# Sus scrofa XP_003357724.1 (cysteine and glycine-rich protein 1)

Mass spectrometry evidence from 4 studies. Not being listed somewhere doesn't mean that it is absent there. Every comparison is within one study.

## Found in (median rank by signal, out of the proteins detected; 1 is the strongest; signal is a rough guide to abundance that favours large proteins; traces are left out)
• muscle satellite cells; rank 280 of 2700 (1 study)
• maxillary alveolar bone; rank 230 of 430 (1 study)
• mandibular alveolar bone; rank 240 of 400 (1 study)
• skeletal muscle (thigh); rank 740 of 1700 (1 study)
• skeletal muscle; rank 770 of 1800 (2 studies, 610 to 920)
• skeletal muscle (upper arm); rank 750 of 1600 (1 study)
• heart; rank 960 of 1700 (1 study)

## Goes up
• differentiated vs proliferating, DMD [satellite cells isolated from skeletal muscle of 3-day-old pigs and expanded in culture]: 1.9-fold (n=4)